# Rab3a (Ras-related protein Rab-3A), Mus musculus

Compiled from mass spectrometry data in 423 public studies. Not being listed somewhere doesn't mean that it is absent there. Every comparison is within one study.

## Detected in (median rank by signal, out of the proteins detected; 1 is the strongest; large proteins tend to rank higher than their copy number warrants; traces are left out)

  dentate gyrus: no. 43 of 3800 (2 studies, 39 to 47)
  midbrain: no. 73 of 5100 (1 study)
  brainstem: no. 84 of 5000 (2 studies, 36 to 130)
  frontal cortex: no. 86 of 4200 (3 studies, 32 to 190)
  striatum: no. 120 of 4700 (11 studies, middle half 82 to 170)
  cerebellum: no. 100 of 3600 (11 studies, middle half 84 to 160)
  hippocampus: no. 110 of 4100 (47 studies, middle half 78 to 220)
  thalamus: no. 140 of 5200 (2 studies, 93 to 180)
  cone photoreceptors: no. 64 of 1100 (1 study)
  hippocampal graft (Homo sapiens with Mus musculus): no. 170 of 7600 (1 study)
  corpus callosum: no. 140 of 5100 (2 studies, 73 to 200)
  pancreatic islets: no. 150 of 5500 (7 studies, 93 to 780)
  olfactory bulb: no. 130 of 3600 (3 studies, 27 to 310)
  retina: no. 140 of 3800 (14 studies, middle half 100 to 240)
  medial prefrontal cortex: no. 110 of 2400 (1 study)
  prefrontal cortex: no. 170 of 5600 (4 studies, 71 to 870)
  cortex: no. 120 of 2500 (5 studies, 100 to 400)
  brain: no. 160 of 4400 (46 studies, middle half 98 to 240)
  nucleus accumbens: no. 100 of 1700 (4 studies, 48 to 130)
  hippocampal CA pyramidal cell layer: no. 160 of 3800 (1 study)
  motor cortex: no. 120 of 2100 (1 study)
  neural retina: no. 210 of 6200 (2 studies, 190 to 230)
  circle of Willis: no. 170 of 4000 (1 study)
  caudate putamen: no. 110 of 1500 (1 study)
  cultured hippocampal neurons: no. 190 of 4400 (1 study)
  dentate gyrus granule cell layer: no. 180 of 3700 (1 study)
  mixed forebrain culture: no. 170 of 3300 (1 study)
  cerebral cortex: no. 200 of 4500 (15 studies, middle half 95 to 320)
  primary neurons: no. 220 of 5000 (2 studies, 140 to 290)
  medial forebrain bundle: no. 130 of 1500 (1 study)
  ventral tegmental area: no. 200 of 3200 (1 study)
  ventral mesencephalon: no. 140 of 1500 (1 study)
  hippocampal neurons: no. 330 of 7300 (2 studies, 98 to 570)
  hypothalamus: no. 250 of 3900 (9 studies, middle half 120 to 280)
  rod photoreceptors: no. 130 of 1100 (1 study)
  spinal cord: no. 230 of 3300 (6 studies, 43 to 400)
  Purkinje cells: no. 240 of 2600 (1 study)
  cortico-hippocampal neurons: no. 300 of 3800 (1 study)
  dorsal root ganglion: no. 560 of 7900 (3 studies, 540 to 950)
  cortical neurons: no. 440 of 4900 (9 studies, middle half 420 to 820)
  forebrain: no. 490 of 4700 (2 studies, 140 to 830)
  hippocampal slice culture: no. 330 of 1800 (1 study)
  forebrain excitatory neurons: no. 570 of 4700 (1 study)
  cerebral microvessels: no. 530 of 2300 (1 study)
  inhibitory forebrain neurons: no. 730 of 3800 (1 study)
  suprachiasmatic nucleus: no. 470 of 1500 (1 study)
  cortical neurons (Mus musculus with West Nile virus): no. 900 of 4800 (1 study)
  MIN6 cells: no. 990 of 5600 (2 studies, 980 to 1000)
  bone marrow neutrophils: no. 910 of 4100 (2 studies, 320 to 1500)
  neuroblastoma tumor: no. 1300 of 8200 (2 studies, 830 to 1800)
  embryonic cerebral cortex: no. 1200 of 6200 (2 studies, 950 to 1400)
  metaphase II oocytes: no. 600 of 1600 (1 study)
  intestinal epithelial cells: no. 1400 of 7300 (1 study)
  2-cell embryo: no. 690 of 1800 (2 studies, 600 to 780)
  calvaria: no. 1100 of 4600 (1 study)
  spinal cord stem cell cultures: no. 1400 of 7700 (1 study)
  tenocytes: no. 1300 of 6200 (1 study)
  saliva: no. 790 of 2200 (1 study)
  left atrium: no. 1200 of 5300 (2 studies, 830 to 1600)
  sciatic nerve: no. 1200 of 5500 (6 studies, 440 to 2600)
  right atrium: no. 1300 of 5500 (2 studies, 830 to 1700)
  thoracic aorta: no. 1600 of 7900 (1 study)
  right ventricle: no. 1300 of 4800 (4 studies, 1100 to 2400)
  forearm bone: no. 1500 of 6400 (1 study)
  left ventricle: no. 1300 of 4800 (5 studies, 1000 to 2700)
  pelvis: no. 1600 of 6100 (1 study)
  small intestine epithelium: no. 1400 of 4900 (1 study)
  brain endothelial cells: no. 1500 of 5500 (3 studies, 1300 to 2100)
  astrocytes: no. 1600 of 6200 (1 study)
  diaphragm: no. 1600 of 6100 (1 study)
  8-cell embryo: no. 930 of 1900 (2 studies, 680 to 1200)
  femur: no. 1700 of 6200 (1 study)
  1-cell embryo: no. 1000 of 2000 (2 studies, 660 to 1400)
  cortical cultures (Mus musculus with Human alphaherpesvirus 1): no. 1500 of 4100 (1 study)
  adipose tissue: no. 1900 of 6500 (1 study)
  mini-oocytes: no. 1900 of 6000 (1 study)
  oocytes and preimplantation embryos: no. 1200 of 2600 (1 study)
  4-cell embryo: no. 1100 of 2000 (3 studies, 670 to 3400)
  cortical astrocytes: no. 1900 of 6500 (1 study)
  tibialis anterior muscle: no. 1300 of 3000 (1 study)
  gonadal white adipocytes: no. 2200 of 7600 (1 study)
  pancreas: no. 2100 of 7000 (3 studies, 1100 to 2100)
  stomach: no. 2200 of 7700 (3 studies, 1500 to 3500)
  paw skin: no. 2100 of 6900 (2 studies, 2000 to 2200)
  heart: no. 1700 of 4500 (20 studies, middle half 1300 to 2200)
  nucleus pulposus: no. 1600 of 4300 (1 study)
  cortical cultures: no. 1700 of 4200 (1 study)
  subcutaneous adipose tissue: no. 2400 of 8700 (1 study)
  lung tumor: no. 1700 of 4400 (1 study)
  cerebrospinal fluid: no. 1100 of 1900 (1 study)
  microglia: no. 2100 of 6100 (8 studies, middle half 1900 to 3300)
  NSC-34 cells: no. 2100 of 6300 (1 study)
  germinal vesicle oocytes: no. 1600 of 3800 (2 studies, 770 to 2500)
  kidney glomerulus: no. 2500 of 8800 (1 study)
  embryo head: no. 2400 of 7400 (1 study)
  rectus femoris muscle: no. 1500 of 2700 (1 study)
  lens fiber cells: no. 1400 of 2300 (1 study)
  GT1-7 cells: no. 1800 of 3700 (1 study)
  Y1 cells: no. 1700 of 3400 (1 study)
  visceral adipose tissue: no. 2800 of 8700 (1 study)
  glomerulus: no. 2400 of 6200 (2 studies, 2000 to 2700)
  lung fibroblasts: no. 2600 of 7100 (1 study)
  superior mesenteric artery: no. 1500 of 2400 (1 study)
  cardiomyocytes: no. 2400 of 5800 (2 studies, 1600 to 3100)
  full-grown oocytes: no. 1500 of 2200 (1 study)
  heart infarct border zone: no. 1700 of 2900 (1 study)
  heart left ventricle: no. 2100 of 4200 (3 studies, 1700 to 2500)
  soleus muscle: no. 2300 of 4800 (5 studies, 1600 to 2700)
  neocortex: no. 2400 of 5100 (1 study)
  C2C12 myotubes: no. 2500 of 5400 (2 studies, 1900 to 3000)
  prostate: no. 1900 of 3100 (2 studies, 1800 to 1900)
  brown adipose tissue: no. 2500 of 5300 (6 studies, 1600 to 3100)
  mesangial cells: no. 2100 of 3500 (1 study)
  gastrocnemius muscle: no. 2200 of 3800 (4 studies, 1500 to 2200)
  muscle: no. 2100 of 3500 (1 study)
  gonadal adipose tissue: no. 2800 of 6400 (1 study)
  skeletal muscle: no. 2200 of 3800 (9 studies, middle half 1700 to 2300)
  tendon: no. 2200 of 3600 (1 study)
  morula: no. 2100 of 3300 (1 study)
  MH22a cells: no. 2900 of 6300 (1 study)
  Paneth cells (Mus musculus with Salmonella enterica): no. 2500 of 4600 (1 study)
  embryonic stem cells: no. 2800 of 5700 (3 studies, 890 to 4700)
  large intestine: no. 3200 of 7300 (1 study)
  peritoneal macrophages: no. 3100 of 6800 (1 study)
  Hepa 1-6 cells: no. 2500 of 4500 (1 study)
  neural progenitor cells: no. 3000 of 6300 (1 study)
  submandibular gland: no. 2500 of 3900 (1 study)
  Neuro-2a cells: no. 2900 of 5200 (2 studies, 1700 to 4000)
  Paneth cells: no. 2700 of 4600 (1 study)
  colon: no. 3800 of 8800 (3 studies, 3200 to 4500)
  subcutaneous white adipose tissue: no. 3200 of 6100 (3 studies, 2600 to 4300)
  cortical GFP-negative cells: no. 2600 of 3900 (2 studies, 2200 to 3000)
  intestine: no. 3700 of 8000 (1 study)
  oocytes: no. 2600 of 3900 (3 studies, 900 to 3000)
  alveolar type 2 cells: no. 2500 of 3700 (1 study)
  Hoxb8-derived macrophages: no. 2700 of 4300 (1 study)
  sperm: no. 2800 of 4600 (2 studies, 2400 to 3300)
  kidney: no. 3400 of 6600 (4 studies, 2900 to 3800)
  mast cells: no. 3500 of 6600 (1 study)
  ML-1 cells: no. 3600 of 7000 (1 study)
  late 2-cell embryo: no. 3100 of 5200 (2 studies, 2800 to 3500)
  aorta: no. 3000 of 4800 (1 study)
  podocytes: no. 3200 of 5500 (2 studies, 1800 to 4700)
  B16 cells: no. 3300 of 5600 (1 study)
  MII oocytes: no. 3200 of 5200 (3 studies, 930 to 3500)
  C2C12 cells: no. 3500 of 6100 (2 studies, 2000 to 5000)
  lung: no. 3700 of 6800 (8 studies, middle half 3500 to 4000)
  cancer-associated fibroblasts: no. 3400 of 5500 (1 study)
  gastric epithelial cells: no. 3000 of 4400 (1 study)
  cardiac outflow tract: no. 3600 of 6200 (1 study)
  embryonic fibroblasts: no. 3900 of 6900 (9 studies, middle half 3400 to 4600)
  spermatogonia: no. 4000 of 7300 (1 study)
  testis: no. 4000 of 7200 (5 studies, 3400 to 5700)
  epididymal white adipose tissue: no. 3800 of 6200 (3 studies, 2500 to 4200)
  spinal cord neural stem cells: no. 3500 of 5400 (1 study)
  mIMCD3 cells: no. 3600 of 5400 (1 study)
  colon epithelium (Mus musculus with Citrobacter rodentium): no. 4200 of 6300 (1 study)
  colon epithelial cells: no. 4500 of 6800 (3 studies, 1500 to 5100)
  hepatoma cells: no. 5200 of 8600 (1 study)
  B16-F10 cells: no. 4800 of 7400 (1 study)
  glomeruli: no. 5500 of 9700 (1 study)
  liver sinusoidal endothelial cells: no. 4600 of 6500 (1 study)
  cultured microglia: no. 4800 of 7000 (1 study)
  spinal cord macrophages: no. 5300 of 8400 (1 study)
  blood progenitor cells: no. 5500 of 8300 (1 study)
  BV-2 cells: no. 5500 of 8100 (1 study)

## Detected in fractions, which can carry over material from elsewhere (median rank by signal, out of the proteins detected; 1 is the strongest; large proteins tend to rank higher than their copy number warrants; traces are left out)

  hippocampus, synaptosomes: no. 37 of 3100 (5 studies, 22 to 260)
  cerebral cortex, synaptosomes: no. 70 of 8100 (1 study)
  hippocampus, cytosol: no. 80 of 7800 (1 study)
  retina, membranes: no. 47 of 2600 (2 studies, 36 to 58)
  brain, synaptic vesicles: no. 52 of 3100 (1 study)
  cerebral cortex, cytosol: no. 94 of 8200 (1 study)
  prefrontal cortex, synaptic membranes: no. 60 of 3100 (1 study)
  brain, membranes: no. 82 of 3900 (3 studies, 28 to 280)
  striatum, synaptic membranes: no. 68 of 2700 (2 studies, 55 to 81)
  hippocampus, synaptic membranes: no. 73 of 2900 (1 study)
  cerebellum, synaptic membranes: no. 76 of 3000 (1 study)
  cortical neuron neurites, neurites: no. 120 of 4500 (1 study)
  striatum, synaptosomes: no. 120 of 4300 (2 studies, 73 to 160)
  inferior colliculus, synaptosome-enriched P2 fraction: no. 130 of 4700 (1 study)
  brain, mitochondria: no. 93 of 2400 (3 studies, 74 to 240)
  striatum synaptosomes, synaptosomes: no. 97 of 2500 (1 study)
  brain, synaptosomes: no. 89 of 1800 (1 study)
  synaptosomes: no. 110 of 2300 (2 studies, 100 to 110)
  cerebral cortex, synaptic membranes: no. 76 of 1100 (1 study)
  hippocampus, P2 membrane fraction: no. 120 of 2900 (1 study)
  forebrain, integral membranes: no. 110 of 1900 (1 study)
  brain, synaptoneurosomes: no. 160 of 4300 (1 study)
  cerebral cortex, synaptoneurosomes: no. 220 of 5500 (2 studies, 56 to 390)
  cultured cancer cell lines, extracellular vesicles: no. 110 of 1400 (1 study)
  cerebellar neurons, axons: no. 110 of 1100 (1 study)
  striatum, synaptic mitochondria: no. 100 of 1000 (1 study)
  cortical neuron soma, soma: no. 270 of 5800 (1 study)
  brain, amyloid plaques: no. 91 of 610 (1 study)
  hippocampus, soluble fraction: no. 150 of 1500 (1 study)
  striatum, crude synaptosomes: no. 120 of 830 (1 study)
  brain and spinal cord, myelin: no. 300 of 4400 (1 study)
  brain, extracellular vesicles: no. 170 of 1300 (5 studies, 120 to 190)
  cortical neurons, axons: no. 170 of 1100 (1 study)
  striatum, extracellular vesicles: no. 150 of 790 (1 study)
  cortical neurons, membranes: no. 260 of 1900 (1 study)
  hippocampus, FACS-sorted mossy fiber synaptosomes: no. 290 of 2400 (1 study)
  hippocampus, autophagic vesicles: no. 250 of 1800 (1 study)
  TKE2 cells, extracellular vesicles: no. 220 of 1200 (1 study)
  brain, myelin: no. 180 of 640 (3 studies, 160 to 220)
  spinal cord, insoluble fraction: no. 450 of 3800 (1 study)
  brain microvessels, microvascular fragments: no. 820 of 9100 (1 study)
  retina outer nuclear layer, outer nuclear layer: no. 650 of 3200 (1 study)
  retina photoreceptor segments, photoreceptor segments: no. 790 of 3000 (1 study)
  frontal cortex, synaptosomes: no. 790 of 3000 (1 study)
  brain, nucleus: no. 850 of 3100 (1 study)

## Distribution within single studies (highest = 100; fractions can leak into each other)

  right atrium 100, left atrium 93, right ventricle 36, left ventricle 27
  podocytes 100, mesangial cells 59, glomerular endothelial cells 27
  telencephalon 100, cerebellum 80, lung 32, heart 29, down to skeletal muscle 21
  brain 100, kidney 5, liver 5
  microglia 100, cultured microglia 35, BV-2 cells 20
  brain 100, liver 13, kidney 10
  brain 100, heart 5, stomach 5, subcutaneous white adipose tissue 4, down to lung 2
  dorsal spinal cord 100, sciatic nerve 29, dorsal root ganglion 18, paw skin 4
  cone photoreceptors 100, rod photoreceptors 65, retina 46

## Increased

  4 weeks vs 1 week of age [brain of C57BL/6J mice]: 3.4-fold (n=9)
  oxaliplatin (50 uM, 48 h) vs vehicle [cultured dorsal root ganglion explants of adult wild-type mice]: 2.1-fold (n=4)
  4 weeks vs 1 week of age [kidney of C57BL/6J mice]: 1.5-fold (n=10)
  E15.5 vs E14 [neocortex lysate of CD-1 mice]: 1.6-fold (n=3)
  postnatal day 21 vs day 15 [oocytes isolated from mouse ovaries]: 2-fold (n=6)
  NHWD870 (4 mg/kg, 3 weeks) vs untreated [testis of six-week-old male C57 mice]: 1.4-fold (n=3)

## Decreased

  high-fat diet vs normal chow diet [aorta arch of adult male Ldlr-/- mice]: 1.6-fold (n=5)
  blastocyst vs full-grown oocyte [blastocysts from C57BL/6J female x PWK/PhJ male mice, cultured in vitro from 8-cell embryos vs full-grown oocytes of C57BL/6J female mice]: quantified only in Full-grown oocyte (n=2)
  CHIR99021 only (PD0325901 withdrawn) for 3 days vs 2iL [mouse E14Tg2a embryonic stem cells]: quantified only in 2iL control (n=3)
  medium from Atg7 knockout adipocytes vs medium from wild type adipocytes, both on high-fat diet [medium conditioned for 24 h by gonadal white adipose tissue adipocytes from high-fat-diet-fed mice]: 2-fold (n=4)
  heterozygous Chchd10 mutant knock-in vs wild type [heart tissue of mice]: 1.4-fold (n=4)
  Rbm20 P635L knock-in vs wild type [NP-40 soluble fraction of left ventricles of 14-17 week old mice]: 1.4-fold (n=6)
  Rbm20 R636Q knock-in vs wild type [NP-40 soluble fraction of left ventricles of 14-17 week old mice]: 1.4-fold (n=6)
  bleomycin (21 days) vs PBS, in wild type [lung of adult C57BL/6J mice]: 1.4-fold (n=3)
  32 °C vs 37 °C, both in 350 mOsm/l medium [quiescent primary lung fibroblasts from mice, grown to confluence in culture]: 1.4-fold (n=2)
  postnatal day 10 vs day 5 [oocytes isolated from mouse ovaries]: 2.5-fold (n=6)
  Mfn2 knockout vs control, at 8 weeks [YFP-high sorted Purkinje neurons of mice]: 1.6-fold (n=3)
  Pkp2 conditional knockout vs control [right ventricle of mice]: 1.5-fold (n=5)
  early diplotene vs late pachytene spermatocytes [sorted male germ cells from mouse testis]: quantified only in Late pachytene (n=3)
  high-fat diet in low responders vs control diet [visceral white adipose tissue of adult male C57BL/6 mice]: 5.8-fold (n=6)

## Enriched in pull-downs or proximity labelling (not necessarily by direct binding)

  astrocyte TurboID endfoot pull-down vs tdTomato control pull-down, both PBS-injected [streptavidin pull-downs of biotinylated proteins from isolated cortical blood vessels of adult mice with astrocyte-specific AAV expression]: 3.4-fold (n=3)
  astrocyte TurboID endfoot pull-down vs tdTomato control pull-down, both LPS-injected [streptavidin pull-downs of biotinylated proteins from isolated cortical blood vessels of adult mice with astrocyte-specific AAV expression]: 4.6-fold (n=3)
  PSD95-FLAG pull-down vs no-FLAG control [anti-FLAG pull-downs from hippocampus of P150 mice]: quantified only in P150 hippocampus WT (n=3)
  APEX2 labeling vs APEX2-negative control [streptavidin pull-downs from medial forebrain bundle of adult mice with APEX2 expressed in dopaminergic neurons]: 2.2-fold (n=4)
  APEX2 labeling vs APEX2-negative control [streptavidin pull-downs from striatum of adult mice with APEX2 expressed in dopaminergic neurons]: 14-fold (n=4)

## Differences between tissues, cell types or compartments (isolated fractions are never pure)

  MDVs vs parental mitochondria, PINK1 wild-type [Mus musculus brain]: 10-fold lower (n=3)
  MDVs vs parental mitochondria, PINK1 knockout [Mus musculus brain]: 9.7-fold lower (n=3)
  brain capillary fraction vs whole brain lysate [Mus musculus]: 6.2-fold lower (n=4)
  isolated brain endothelial cells vs full brain tissue [Mus musculus]: 32-fold lower (n=4)
  GFP-positive interneurons vs GFP-negative cells, both from sham mice [Mus musculus]: 2.9-fold higher (n=6)
  GFP-positive interneurons vs GFP-negative cells, both sham [Mus musculus]: 4.2-fold higher (n=6)
  dorsal spinal cord vs dorsal root ganglia [Mus musculus]: 4.9-fold higher (n=6)
  villi vs crypts, both pair-fed [Mus musculus]: 3.8-fold lower (n=7)
  kidney vs brain [Mus musculus]: 19-fold lower (n=2)
  kidney vs brain [Mus musculus]: 10-fold lower (n=2)
  left atrium vs left ventricle [heart tissue of mice]: 3.4-fold higher (n=3)
  Lgr5-high cells vs Lgr5-low cells [Mus musculus]: 1.6-fold higher (n=12)
  liver vs brain [Mus musculus]: 20-fold lower (n=2)
  liver vs brain [Mus musculus]: 7.6-fold lower (n=2)
  mesangial cells vs endothelial cells [Mus musculus]: 2.1-fold higher (n=5)
  nucleus vs whole cell input [mouse neural stem cells]: 1.6-fold lower (n=4)
  nucleus vs cytosol [mouse neural stem cells]: 1.7-fold lower (n=4)
  podocytes vs endothelial cells [Mus musculus]: 3.6-fold higher (n=5)
  right atrium vs right ventricle [heart tissue of mice]: 2.2-fold higher (n=3)

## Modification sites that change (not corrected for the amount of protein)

  S190 phosphorylation (P63011): human ULK1 re-expression vs vector control, both starved in HBSS [ULK1/ULK2 double knockout mouse embryonic fibroblasts]: 6.8-fold higher (n=5)
  S190 phosphorylation (P63011): etoposide (0.5 µM, 4 h) vs untreated [mouse embryonic stem cells grown in SILAC medium]: 3.3-fold higher (n=2)